== PA14_46280 (Uncharacterized protein), Pseudomonas aeruginosa ==

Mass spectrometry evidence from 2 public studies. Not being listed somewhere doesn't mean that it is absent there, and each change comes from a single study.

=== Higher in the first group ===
Pseudomonas aeruginosa PA14 liquid cultures | 6 h vs 1 h of growth | 5.6× (n=4)
Pseudomonas aeruginosa PA14 liquid cultures | 10 h vs 1 h of growth | 30× (n=4)

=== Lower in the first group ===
Pseudomonas aeruginosa UCBPP-PA14 cells in MOPS minimal medium | nutrient-replete growth vs 48 h nitrogen starvation | 11× (n=4)